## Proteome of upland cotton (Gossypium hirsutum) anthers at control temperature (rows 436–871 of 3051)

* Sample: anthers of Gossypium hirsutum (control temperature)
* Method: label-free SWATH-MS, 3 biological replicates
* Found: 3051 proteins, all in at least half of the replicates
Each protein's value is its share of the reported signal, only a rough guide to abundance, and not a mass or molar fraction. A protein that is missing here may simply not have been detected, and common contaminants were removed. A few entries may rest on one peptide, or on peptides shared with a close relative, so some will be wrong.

A0A1U8KFL0: 460 ppm; LOC107905686 (Inositol-1-monophosphatase): 450 ppm; LOC107961968 (Probable dolichyl-diphosphooligosaccharide--protein glycosyltransferase subunit 3B): 450 ppm; LOC107924119 (DJ-1 protein homolog E-like): 450 ppm; LOC107891383 (Alkaline/neutral invertase): 450 ppm; APY2 (apyrase): 450 ppm; LOC107937945 (Proteasome subunit beta): 450 ppm; LOC107948790 (E2 ubiquitin-conjugating enzyme): 450 ppm; LOC107906261 (RuBisCO large subunit-binding protein subunit alpha): 450 ppm; LOC107889155 (Elongation factor 1-beta 2): 450 ppm; LOC107919875 (Tryptophan synthase): 450 ppm; LOC107939768 (Acetylornithine deacetylase): 450 ppm; LOC107899500 (Glycosyltransferase): 450 ppm.
LOC107932085 (Protein phosphatase 1 regulatory inhibitor subunit PPP1R7 homolog): 450 ppm; LOC107962579 (Purple acid phosphatase): 450 ppm; LOC107924422 (Glucose-1-phosphate adenylyltransferase): 440 ppm; LOC107940966 (Aspartate aminotransferase-like): 440 ppm; LOC107928971 (Probable prefoldin subunit 5): 440 ppm; psmB1 (Proteasome subunit beta): 440 ppm; A0A1U8HQS3: 440 ppm; LOC107955546 (V-type proton ATPase subunit): 440 ppm; A0A1U8LB79: 440 ppm; LOC107947184 (Nascent polypeptide-associated complex subunit alpha-like protein 2): 440 ppm; A0A1U8JQF1: 440 ppm; LOC107923836 (Probable NADH dehydrogenase [ubiquinone] 1 alpha subcomplex subunit 5, mitochondrial isoform X1): 440 ppm; LOC107953238 (60S ribosomal protein L7-4): 440 ppm.
LOC107948549 (Alpha-mannosidase): 430 ppm; LOC107959115 (Triosephosphate isomerase, cytosolic): 430 ppm; LOC107917864 (Phosphoglycerate kinase): 430 ppm; LOC107901597 (Leucine aminopeptidase 1): 430 ppm; LOC107928882 (RNA helicase): 430 ppm; LOC107928399 (2,4-dienoyl-CoA reductase [(3E)-enoyl-CoA-producing]): 430 ppm; LOC107924091 (Glutathione reductase): 430 ppm; LOC107941996 (leucine--tRNA ligase): 420 ppm; LOC107914737 (Glycine-rich RNA-binding protein 2, mitochondrial): 420 ppm; LOC107907254 (EG45-like domain containing protein): 420 ppm; LOC107922438 (60S ribosomal protein L21-1): 420 ppm; LOC107938221 (Anthocyanidin reductase 2): 420 ppm; PLDalpha (Phospholipase D): 420 ppm.
LOC107922015 (Alpha-glucan water dikinase, chloroplastic): 420 ppm; LOC107899584 (Gamma-interferon-responsive lysosomal thiol protein): 420 ppm; LOC107920014 (Hypersensitive-induced response protein 1): 420 ppm; LOC107946167 (Uncharacterized protein isoform X2): 420 ppm; LOC107960080 (Mitochondrial outer membrane protein porin of 36 kDa): 420 ppm; A0A1U8KZD2: 420 ppm; LOC107934613 (Norbelladine synthase): 420 ppm; LOC107923008 (Germin-like protein): 420 ppm; LOC107936251 (60S ribosomal protein L14-1): 410 ppm; LOC107904386 (ABC transporter I family member 6, chloroplastic): 410 ppm; A0A385CI31: 410 ppm; LOC107922441 (Proteasome subunit beta): 410 ppm; LOC107946782 (phosphomevalonate kinase): 410 ppm.
LOC107898901 (N-acyl-aliphatic-L-amino acid amidohydrolase): 410 ppm; LOC107906306 (methionine S-methyltransferase): 410 ppm; LOC107924246 (Protein disulfide-isomerase): 410 ppm; A0A1U8JNZ1: 410 ppm; LOC107958611 (Mitochondrial outer membrane protein porin of 34 kDa): 410 ppm; LOC107921049 (Beta-expansin): 410 ppm; LOC107930395 (MO25-like protein At5g47540): 410 ppm; LOC107933310 (Xanthoxin dehydrogenase isoform X1): 400 ppm; LOC107946874 (E2 ubiquitin-conjugating enzyme): 400 ppm; LOC107937928 (Serine/arginine-rich splicing factor RSZ22): 400 ppm; LOC107901281 (NADH-cytochrome b5 reductase): 400 ppm; LOC107950715 (2-keto-3-deoxy-L-rhamnonate aldolase): 400 ppm; LOC107896563 (Probable serine protease EDA2): 400 ppm.
LOC107962973 (Glutathione peroxidase): 400 ppm; LOC107941895 (Cathepsin B-like protease 3 isoform X2): 400 ppm; LOC107953437 (Plastidic glucose transporter 4 isoform X1): 400 ppm; LOC107924061 (Cathepsin B-like protease 3 isoform X2): 400 ppm; LOC107950318 (Homoserine dehydrogenase): 400 ppm; A0A1U8KBU4: 400 ppm; LOC107901495 (PITH domain-containing protein 1): 400 ppm; LOC107936995 (NADP-dependent D-sorbitol-6-phosphate dehydrogenase-like): 400 ppm; LOC107899179 (GDSL esterase/lipase LTL1): 400 ppm; LOC107909565 (Caffeoylshikimate esterase): 390 ppm; LOC107930742 (Probable prefoldin subunit 2): 390 ppm; LOC107910071 (Mitochondrial pyruvate carrier): 390 ppm; LOC107887098 (ATP synthase subunit gamma, mitochondrial): 390 ppm.
A0A1U8KF22: 390 ppm; LOC107900663 ((+)-lariciresinol reductase): 390 ppm; LOC107914322 (Peroxidase): 390 ppm; LOC107908697 (Complex III subunit 9): 380 ppm; LOC107931188 (ER membrane protein complex subunit 8/9 homolog): 380 ppm; LOC107922523 (Outer envelope pore protein 16-3, chloroplastic/mitochondrial): 380 ppm; LOC107920151 (Alpha-xylosidase 1): 380 ppm; LOC107932523 (Uncharacterized protein At2g27730, mitochondrial): 380 ppm; LOC107936159 (GLABROUS1 enhancer-binding protein-like): 380 ppm; LOC107922277 (Aldehyde dehydrogenase): 380 ppm; A0A1U8HTH2: 380 ppm; LOC107911949 (Peroxisomal membrane protein 11C): 380 ppm; LOC107961921 (GDSL esterase/lipase At5g33370): 370 ppm.
LOC107958171 (3-oxo-Delta(4,5)-steroid 5-beta-reductase): 370 ppm; LOC107888492 (NADPH-dependent aldehyde reductase-like protein, chloroplastic): 370 ppm; LOC107912075 (60S ribosomal protein L7a): 370 ppm; LOC107888900 (60S ribosomal protein L14-2): 370 ppm; LOC107919752 (Leucine-rich repeat-containing protein DDB_G0290503): 370 ppm; LOC107889001 (Epoxide hydrolase A): 370 ppm; LOC107909719 (Alpha-galactosidase): 370 ppm; LOC107888546 (Probable mitochondrial-processing peptidase subunit beta, mitochondrial): 370 ppm; LOC107927622 (glutathione transferase): 370 ppm; LOC107890794 (60S acidic ribosomal protein P1-like): 370 ppm; LOC107962783 (4-hydroxy-3-methylbut-2-en-1-yl diphosphate synthase (Ferredoxin), chloroplastic isoform X2): 370 ppm; LOC107893894 (Uncharacterized protein isoform X1): 370 ppm; LOC107904764 (Uncharacterized protein At2g38710): 370 ppm.
LOC107941618 (Acireductone dioxygenase): 370 ppm; LOC107924550 (Elongation factor 1-alpha): 360 ppm; LOC107929407 (Upstream activation factor subunit UAF30): 360 ppm; LOC107889268 (Protein groES): 360 ppm; LOC107932416 (40S ribosomal protein S14-2): 360 ppm; LOC107891919 (Universal stress protein PHOS32): 360 ppm; LOC107921978 (glycerophosphodiester phosphodiesterase): 360 ppm; LOC107927003 (UDP-glucose 4-epimerase): 360 ppm; LOC107934234 (14-3-3-like protein A): 360 ppm; LOC107930369 (Ketol-acid reductoisomerase): 360 ppm; LOC107935447 (Peptidyl-prolyl cis-trans isomerase E): 360 ppm; LOC107958694 (Mitochondrial amidoxime reducing component 2): 360 ppm; LOC107949106 (26S proteasome regulatory subunit RPN10): 360 ppm.
LOC107928204 (monodehydroascorbate reductase (NADH)): 360 ppm; LOC107929925 (Bifunctional protein FolD 2): 360 ppm; LOC107945161 (Phospholipase A-2-activating protein): 360 ppm; LOC107917962 (Catalase): 360 ppm; LOC107909179 (phosphoenolpyruvate carboxylase): 360 ppm; LOC107888512 (Aspartate aminotransferase): 360 ppm; LOC107954150 (Probable N-acetyl-gamma-glutamyl-phosphate reductase, chloroplastic): 360 ppm; LOC107957443 (Acyl-CoA-binding domain-containing protein 4-like): 360 ppm; LOC107951835 (ER membrane protein complex subunit 10): 350 ppm; LOC107893437 (Leucine aminopeptidase 1): 350 ppm; LOC107912667 (Gamma aminobutyrate transaminase 3, chloroplastic): 350 ppm; LOC107921158 (adenylate kinase): 350 ppm; LOC107949690 (Glutamate dehydrogenase): 350 ppm.
LOC107927792 (Endo-1,31,4-beta-D-glucanase isoform X1): 350 ppm; LOC107905725 (Catalase): 350 ppm; LOC107954677 (Wound-induced basic protein-like): 350 ppm; LOC107934416 (Actin-like): 350 ppm; A0A1U8IJ50: 350 ppm; LOC107954720 (glucan endo-1,3-beta-D-glucosidase): 350 ppm; LOC107898021 (DNA polymerase alpha subunit B): 340 ppm; LOC107886009 (Mitochondrial import inner membrane translocase subunit): 340 ppm; LOC107886698 (Pyruvate dehydrogenase E1 component subunit beta): 340 ppm; LOC107910684 (Small nuclear ribonucleoprotein Sm D3): 340 ppm; LOC107963928 (Glutelin type-A 1): 340 ppm; LOC107924739 (Uncharacterized protein LOC107924664): 340 ppm; LOC107913284 (Mitochondrial outer membrane protein porin 2): 340 ppm.
LOC107954570 (transketolase): 340 ppm; LOC107897737 (Probable peroxygenase 3): 330 ppm; LOC107927783 (18.1 kDa class I heat shock protein): 330 ppm; UBQ7 (Ubiquitin extension protein): 330 ppm; LOC107926703 (ribulose-phosphate 3-epimerase): 330 ppm; A0A1U8I727: 330 ppm; LOC107926034 (40S ribosomal protein S17): 330 ppm; LOC107924821 (Carboxypeptidase): 330 ppm; LOC107898761 (Dolichyl-diphosphooligosaccharide--protein glycosyltransferase 48 kDa subunit): 330 ppm; LOC107942044 (Probable 2-oxoglutarate-dependent dioxygenase AOP1 isoform X3): 330 ppm; LOC107928988 (Cyanate hydratase): 330 ppm; LOC107930823 (aspartate--tRNA ligase): 330 ppm; LOC107895238 (UTP--glucose-1-phosphate uridylyltransferase): 330 ppm.
LOC107905565 (Sterol carrier protein 2): 320 ppm; LOC107958005 (ATP-dependent zinc metalloprotease FTSH 10, mitochondrial isoform X1): 320 ppm; LOC107941612 (sulfate adenylyltransferase): 320 ppm; LOC107909090 (histidine--tRNA ligase): 320 ppm; LOC107905263 (glutathione transferase): 320 ppm; LOC107894865 (Probable aldo-keto reductase 1): 320 ppm; LOC107892242 (Ras-related protein RABB1b): 320 ppm; FLA12 (Fasciclin-like arabinogalactan protein 12): 320 ppm; LOC107954863 (60S ribosomal protein L27): 320 ppm; LOC107925141 (Apoptosis inhibitor 5-like protein API5): 320 ppm; LOC107939699 (Ubiquitin carboxyl-terminal hydrolase): 320 ppm; LOC107908776 (glucan endo-1,3-beta-D-glucosidase): 320 ppm; LOC107894277 (PI-PLC X domain-containing protein At5g67130): 310 ppm.
LOC107934172 (Deaminated glutathione amidase, chloroplastic/cytosolic): 310 ppm; LOC107910085 (Cysteine proteinase inhibitor 1): 310 ppm; atpA (ATP synthase subunit alpha, chloroplastic): 310 ppm; A0A1U8I5R1: 310 ppm; LOC107950744 (Ubiquitin-conjugating enzyme E2-17 kDa-like): 310 ppm; LOC107953209 (Protein disulfide-isomerase 5-1): 310 ppm; A0A1U8JZT1: 310 ppm; LOC107960412 (glucan endo-1,3-beta-D-glucosidase): 310 ppm; LOC107945797 (3-dehydroquinate synthase): 310 ppm; LOC107892381 (Probable mitochondrial-processing peptidase subunit beta, mitochondrial isoform X1): 310 ppm; LOC107896860 (U2 small nuclear ribonucleoprotein A): 310 ppm; LOC107913581 (Glutathione synthetase): 310 ppm; LOC107940278 (peptidylprolyl isomerase): 310 ppm.
LOC107886252 (Glutamate dehydrogenase): 310 ppm; LOC107931226 (Cell division cycle protein 48 homolog): 310 ppm; LOC107895143 (40S ribosomal protein S19-3): 310 ppm; C4PBL7 (beta-fructofuranosidase): 310 ppm; LOC107893932 (Mitochondrial proton/calcium exchanger protein): 310 ppm; LOC107926030 (2-oxoglutarate dehydrogenase, mitochondrial): 310 ppm; LOC107949839 (Delta-1-pyrroline-5-carboxylate dehydrogenase 12A1, mitochondrial): 310 ppm; LOC107938864 (LL-diaminopimelate aminotransferase, chloroplastic isoform X1): 310 ppm; LOC107897120 (Carboxypeptidase): 310 ppm; LOC107951942 (Coatomer subunit delta): 310 ppm; LOC107953551 (28 kDa ribonucleoprotein, chloroplastic): 300 ppm; LOC107938005 (methylcrotonoyl-CoA carboxylase): 300 ppm; A0A1U8M1Q9: 300 ppm.
LOC107932086 (3-hydroxyisobutyryl-CoA hydrolase): 300 ppm; ACO1 (aminocyclopropanecarboxylate oxidase): 300 ppm; LOC107922743 (peptidylprolyl isomerase): 300 ppm; A0A1U8NBG8: 300 ppm; A0A1U8K544: 300 ppm; LOC107901047 (Ubiquinone biosynthesis protein): 300 ppm; LOC107927085 (Sorting nexin 2A): 300 ppm; LOC107926297 (Non-haem dioxygenase N-terminal domain-containing protein): 300 ppm; LOC107906851 (Aspartate aminotransferase): 300 ppm; LOC107945734 (Peroxisomal and mitochondrial division factor 2-like): 300 ppm; LOC107938788 (Histone H2A): 300 ppm; LOC107940699 (Polygalacturonase 1 beta-like protein 3): 300 ppm; LOC107918028 (Glucose-6-phosphate isomerase): 300 ppm.
A0A1U8JHB6: 300 ppm; LOC107935259 (phosphoenolpyruvate carboxykinase (ATP)): 290 ppm; LOC107946968 (ATP-dependent Clp protease proteolytic subunit): 290 ppm; LOC107928019 (NADH dehydrogenase [ubiquinone] 1 beta subcomplex subunit 9): 290 ppm; LOC107914344 (60S ribosomal protein L26-1): 290 ppm; LOC107894822 (LOW QUALITY PROTEIN: probable aldo-keto reductase 1): 290 ppm; LOC107894192 (Dolichyl-diphosphooligosaccharide--protein glycosyltransferase 48 kDa subunit): 290 ppm; LOC107929447 (ABC transporter E family member 2): 290 ppm; LOC107923812 (Myosin-11 isoform X1): 290 ppm; A0A1U8NBQ5: 290 ppm; LOC107887316 (Malignant T-cell-amplified sequence 1 homolog): 290 ppm; LOC107900759 (DUF642 domain-containing protein): 290 ppm; LOC107920602 (V-type proton ATPase subunit G): 290 ppm.
LOC107910542 (Peptidyl-prolyl cis-trans isomerase): 290 ppm; LOC107953094 (Uncharacterized protein): 290 ppm; LOC107897825 (UDP-glucuronate decarboxylase): 290 ppm; LOC107918537 (40S ribosomal protein S24): 290 ppm; A0A1U8I144: 290 ppm; LOC107926160 (GDSL esterase/lipase At1g29660): 280 ppm; LOC107955090 (phosphoserine transaminase): 280 ppm; LOC107890952 (Acyl-coenzyme A oxidase 4, peroxisomal): 280 ppm; LOC107898536 (Ubiquitin domain-containing protein DSK2a isoform X1): 280 ppm; LOC107908489 (Uncharacterized protein isoform X1): 280 ppm; LOC107943288 (RNA helicase): 280 ppm; LOC107925701 (cysteine-S-conjugate beta-lyase): 280 ppm; LOC107897355 (Phosphotransferase): 280 ppm.
LOC107899147 (Cysteine synthase): 280 ppm; LOC107903690 (Pyruvate dehydrogenase E1 component subunit alpha): 280 ppm; LOC107887161 (3,4-dihydroxy-2-butanone kinase isoform X1): 280 ppm; LOC107891787 (Epoxide hydrolase A): 280 ppm; UGP1 (UTP--glucose-1-phosphate uridylyltransferase): 280 ppm; A0A1U8N204: 280 ppm; LOC107914378 (alanine--glyoxylate transaminase): 280 ppm; LOC107911232 (Lamin-like protein): 280 ppm; LOC107945048 (Peptidyl-prolyl cis-trans isomerase): 280 ppm; LOC107962757 (Uncharacterized protein LOC107901134): 280 ppm; LOC107936989 (Cytochrome b-c1 complex subunit 6): 280 ppm; LOC107904186 (NifU-like protein 4, mitochondrial): 280 ppm; LOC107923307 (endo-polygalacturonase): 270 ppm.
LOC107944541 (4-hydroxy-4-methyl-2-oxoglutarate aldolase): 270 ppm; LOC107936421 (Eukaryotic translation initiation factor 2 subunit alpha homolog): 270 ppm; A0A1U8N6C2: 270 ppm; A0A1U8MZI6: 270 ppm; LOC107959027 (60S ribosomal protein L12-3): 270 ppm; A0A1U8P2E6: 270 ppm; LOC107945257 (threonine--tRNA ligase): 270 ppm; LOC107924144 (Acetyl-CoA acetyltransferase, cytosolic 1): 270 ppm; LOC107901491 (Protein STRICTOSIDINE SYNTHASE-LIKE 3): 270 ppm; LOC107947202 (Cytochrome b5-like isoform X1): 270 ppm; A0A1U8K9W3: 270 ppm; A0A1U8JBY0: 270 ppm; A0A1U8IZT3: 270 ppm.
LOC107890571 (Probable acyl-activating enzyme 6): 270 ppm; A0A1U8JTX0: 270 ppm; LOC107948536 (V-type proton ATPase subunit C): 270 ppm; FER2 (Ferritin): 270 ppm; LOC107922043 (Transmembrane emp24 domain-containing protein p24beta2): 270 ppm; LOC107951474 (Thioredoxin H1): 270 ppm; LOC107922178 (non-reducing end alpha-L-arabinofuranosidase): 270 ppm; LOC107897637 (NADH dehydrogenase [ubiquinone] 1 alpha subcomplex subunit 8-B): 270 ppm; LOC107893224 (PITH domain-containing protein At3g04780): 270 ppm; LOC107903816 (Elongation factor 2): 260 ppm; LOC107962310 (Uncharacterized protein LOC107962310): 260 ppm; A0A1U8LU39: 260 ppm; LOC107926568 (Glyceraldehyde-3-phosphate dehydrogenase): 260 ppm.
LOC107897037 (Histidinol dehydrogenase, chloroplastic): 260 ppm; LOC107898859 (Glutamine synthetase): 260 ppm; LOC107960250 (Coatomer subunit zeta): 260 ppm; LOC121212221 (Cyclase-like protein 2): 260 ppm; LOC107947253 (Spermine synthase): 260 ppm; LOC107943169 (Uncharacterized protein LOC107943169): 260 ppm; LOC107890355 (Actin-like): 260 ppm; LOC107959900 (ABC transporter G family member 6): 260 ppm; LOC107956677 (Acyl-[acyl-carrier-protein] desaturase): 260 ppm; LOC107926496 (Succinate dehydrogenase [ubiquinone] iron-sulfur subunit, mitochondrial): 260 ppm; LOC107901637 (Probable sarcosine oxidase): 260 ppm; LOC107924423 (Isocitrate dehydrogenase [NAD] regulatory subunit 1, mitochondrial): 260 ppm; LOC107894171 (Costars family protein): 260 ppm.
LOC107894009 (N-acyl-aliphatic-L-amino acid amidohydrolase): 260 ppm; LOC107894362 (Mitochondrial Rho GTPase): 260 ppm; A0A1U8NDN5: 260 ppm; LOC107936809 (Protein TIC 40, chloroplastic isoform X1): 260 ppm; LOC107935332 (Delta-1-pyrroline-5-carboxylate synthase): 260 ppm; LOC107959878 (2-oxoglutarate dehydrogenase, mitochondrial): 260 ppm; LOC107914190 (glutathione transferase): 260 ppm; LOC107949722 (Desiccation-related protein PCC13-62): 260 ppm; LOC107923615 (15.7 kDa heat shock protein, peroxisomal): 250 ppm; LOC107940975 (COP9 signalosome complex subunit 8): 250 ppm; LOC107923938 (Bifunctional D-cysteine desulfhydrase/1-aminocyclopropane-1-carboxylate deaminase, mitochondrial): 250 ppm; LOC107947063 (monodehydroascorbate reductase (NADH)): 250 ppm; LOC107899156 (GDP-mannose 3,5-epimerase 1): 250 ppm.
LOC107933246 (Eukaryotic translation initiation factor 3 subunit J): 250 ppm; LOC107949631 (Alpha-mannosidase): 250 ppm; LOC107889531 (Exo-poly-alpha-D-galacturonosidase): 250 ppm; LOC107962630 (NADH-cytochrome b5 reductase): 250 ppm; rbcL (Ribulose bisphosphate carboxylase large chain): 250 ppm; LOC107905740 (Ras-related protein RABB1c): 250 ppm; LOC107939013 (alcohol dehydrogenase): 250 ppm; LOC107920180 (Phospho-2-dehydro-3-deoxyheptonate aldolase): 250 ppm; LOC107904438 (Uroporphyrinogen decarboxylase): 250 ppm; LOC107912379 (Alpha-mannosidase): 250 ppm; A0A1U8IFW5: 250 ppm; LOC107952883 (Succinate--CoA ligase [ADP-forming] subunit beta, mitochondrial): 250 ppm; LOC107917733 (Protein DJ-1 homolog B): 250 ppm.
LOC107920144 (RNA helicase): 250 ppm; LOC107899582 (Importin subunit beta-1-like): 250 ppm; LOC107896479 (Glutamate--cysteine ligase, chloroplastic): 250 ppm; LOC107924924 (GDSL esterase/lipase At5g45920): 250 ppm; LOC107949020 (monodehydroascorbate reductase (NADH)): 240 ppm; LOC107962385 (Acetyl-coenzyme A synthetase): 240 ppm; LOC107914876 (NADH dehydrogenase [ubiquinone] 1 alpha subcomplex subunit 13): 240 ppm; A0A1U8NMS3: 240 ppm; LOC107900776 (Cytochrome c oxidase subunit 6b-1 isoform X1): 240 ppm; LOC107888821 (40S ribosomal protein S6): 240 ppm; I1T4R2 (Sucrose synthase): 240 ppm; LOC107913019 (Probable serine protease EDA2): 240 ppm; LOC107954979 (Ferredoxin-2, mitochondrial): 240 ppm.
LOC107947044 (V-type proton ATPase subunit E-like): 240 ppm; LOC107891599 (Superoxide dismutase [Cu-Zn]): 240 ppm; LOC107939963 (Mitochondrial import inner membrane translocase subunit TIM44-2): 240 ppm; LOC107952035 (Aldehyde dehydrogenase): 240 ppm; LOC107887329 (Reticulon-like protein): 240 ppm; LOC107950306 (Differentially expressed in FDCP 6 homolog isoform X1): 240 ppm; LOC107936148 (Prefoldin subunit 3): 240 ppm; LOC107913825 (Plasma membrane ATPase): 240 ppm; LOC107891898 (Electron transfer flavoprotein subunit beta): 230 ppm; LOC107901340 (Heparanase-like protein 3 isoform X1): 230 ppm; LOC107900913 (ATPase GET3A): 230 ppm; LOC107942897 (Glycine-rich RNA-binding protein): 230 ppm; LOC107901644 (protein-serine/threonine phosphatase): 230 ppm.
LOC107939903 (Ubiquitin carboxyl-terminal hydrolase): 230 ppm; A0A1U8JFJ2: 230 ppm; A0A1U8K6E4: 230 ppm; LOC107924349 (Peptidyl-prolyl cis-trans isomerase): 230 ppm; LOC107922505 (Protein disulfide-isomerase): 230 ppm; nad7 (NADH dehydrogenase [ubiquinone] iron-sulfur protein 2): 230 ppm; LOC107962933 (5-methyltetrahydropteroyltriglutamate--homocysteine S-methyltransferase): 230 ppm; LOC107935404 (Endoplasmic reticulum transmembrane protein): 230 ppm; LOC107958244 (Thioredoxin-like protein CXXS1): 230 ppm; LOC107891860 (protein-synthesizing GTPase): 230 ppm; LOC107920034 (V-type proton ATPase subunit a): 230 ppm; LOC107898826 (Heat shock cognate 70 kDa protein 2-like): 230 ppm; LOC107936253 (Glycolipid transfer protein 1): 230 ppm.
LOC107955124 (23.6 kDa heat shock protein, mitochondrial isoform X2): 230 ppm; LOC107912931 (Glutathione S-transferase): 230 ppm; LOC107928203 (60S acidic ribosomal protein P2A): 230 ppm; LOC107889153 (60S ribosomal protein L7-4): 230 ppm; LOC107959926 (glutamine--tRNA ligase): 230 ppm; LOC107920125 (Ribosome-inactivating protein): 230 ppm; LOC107896233 (Ras-related protein RABD2a-like): 230 ppm; LOC107933427 (Ubiquitin thioesterase OTU): 230 ppm; LOC107927986 (EF-hand domain-containing protein): 230 ppm; LOC107891077 (uracil phosphoribosyltransferase): 230 ppm; LOC107913636 (Peroxidase): 220 ppm; LOC107896412 (Eukaryotic translation initiation factor 3 subunit L): 220 ppm; LOC107891439 (RNA-binding protein Y14): 220 ppm.
LOC107928685 (NADH dehydrogenase [ubiquinone] flavoprotein 1, mitochondrial): 220 ppm; LOC107936572 (Gamma carbonic anhydrase 1, mitochondrial): 220 ppm; A0A1U8NH92: 220 ppm; LOC107911579 (Cysteine synthase): 220 ppm; LOC107934016 (Glyoxylate/succinic semialdehyde reductase 1): 220 ppm; A0A1U8MVW5: 220 ppm; CSD3s (Superoxide dismutase [Cu-Zn]): 220 ppm; LOC107932862 (oligopeptidase A): 220 ppm; LOC107914252 (protein-serine/threonine phosphatase): 220 ppm; LOC107910916 (Thioredoxin reductase): 220 ppm; LOC107933930 (persulfide dioxygenase): 220 ppm; LOC107949823 (Eukaryotic peptide chain release factor subunit 1-3-like): 220 ppm; A0A1U8LK58: 220 ppm.
LOC107949661 (Co-chaperone protein p23): 220 ppm; LOC107932262 (Germin-like protein): 220 ppm; LOC107942432 (diaminopimelate decarboxylase): 220 ppm; LOC107958786 (12-oxophytodienoate reductase 3): 220 ppm; LOC107890499 (Methylenetetrahydrofolate reductase): 220 ppm; LOC107891513 (Tryptophan--tRNA ligase, cytoplasmic): 220 ppm; LOC107958575 (aldehyde dehydrogenase (NAD(+))): 220 ppm; LOC107892352 (3'(2'),5'-bisphosphate nucleotidase): 210 ppm; A0A1U8KAU0: 210 ppm; LOC107958483 (Uncharacterized protein): 210 ppm; LOC107957237 (Selenoprotein F): 210 ppm; LOC107900970 (Mitochondrial import receptor subunit TOM40-1): 210 ppm; LOC107935941 (Alpha-1,4 glucan phosphorylase): 210 ppm.
LOC107960407 (Outer envelope pore protein 24A, chloroplastic): 210 ppm; LOC107950511 (Malate dehydrogenase): 210 ppm; LOC107928530 (Pyruvate kinase): 210 ppm; LOC107955448 (Deoxyhypusine hydroxylase): 210 ppm; LOC107897176 (T-complex protein 1 subunit gamma): 210 ppm; LOC107950181 (CBS domain-containing protein CBSCBSPB5 isoform X3): 210 ppm; LOC107897074 (Vacuolar-processing enzyme): 210 ppm; LOC107950155 (3-ketoacyl-CoA reductase 1): 210 ppm; LOC107888871 (Stem-specific protein TSJT1): 210 ppm; LOC107934406 (Glutathione peroxidase): 210 ppm; A0A1U8M1B7: 210 ppm; A0A1U8JHP4: 210 ppm; LOC107931504 (Dihydrolipoamide acetyltransferase component of pyruvate dehydrogenase complex): 210 ppm.
LOC107914974 (Probable peroxygenase 3): 210 ppm; LOC107940446 (Delta(3)-Delta(2)-enoyl-CoA isomerase): 210 ppm; LOC107951297 (Probable acyl-activating enzyme 1, peroxisomal): 210 ppm; LOC107890556 (Uncharacterized protein LOC107890556): 210 ppm; LOC107941271 (SNU114 homolog): 210 ppm; LOC107898537 (Isocitrate dehydrogenase [NAD] regulatory subunit 1, mitochondrial): 200 ppm; LOC107959328 (Selenoprotein O): 200 ppm; LOC107904366 (NifU-like protein 4, mitochondrial): 200 ppm; LOC107914625 (Membrane-associated 30 kDa protein, chloroplastic isoform X2): 200 ppm; LOC107938267 (NADH dehydrogenase [ubiquinone] flavoprotein 1, mitochondrial): 200 ppm; LOC107959378 (60S acidic ribosomal protein P2-1): 200 ppm; LOC107940870 (NAD(P)H dehydrogenase (quinone)): 200 ppm; LOC107960051 (anthranilate synthase): 200 ppm.
LOC107891263 (CDK5RAP3-like protein isoform X2): 200 ppm; LOC107910298 (Localized to the inner membrane of the chloroplast-like): 200 ppm; LOC107938690 (Protein CDI): 200 ppm; I1T4R1 (Sucrose synthase): 200 ppm; LOC107943654 (Glycerol-3-phosphate dehydrogenase): 200 ppm; LOC107912719 (Ultraviolet-B receptor UVR8): 200 ppm; LOC107892479 (Uncharacterized protein isoform X2): 200 ppm; LOC107946222 (Uncharacterized protein At4g28440): 200 ppm; LOC107909695 (Glutamate--glyoxylate aminotransferase 2): 200 ppm; LOC107922227 (Aminoacylase-1): 200 ppm; LOC107900525 (Sorting and assembly machinery component 50 homolog): 200 ppm; LOC107928208 (Ubiquitin-conjugating enzyme E2 variant 1D): 200 ppm; LOC107943566 (Glycine-rich RNA-binding protein 2, mitochondrial): 200 ppm.
LOC107901816 (Vesicle-fusing ATPase): 200 ppm; LOC107925642 (1,4-alpha-glucan branching enzyme): 200 ppm; A0A1U8L7J3: 200 ppm; GSK1 (SKP1-like protein): 200 ppm; LOC107909556 (Vacuolar-sorting protein BRO1): 200 ppm; LOC107924335 (Imidazole glycerol phosphate synthase hisHF): 200 ppm; LOC107912887 (Conserved oligomeric Golgi complex subunit 2): 200 ppm.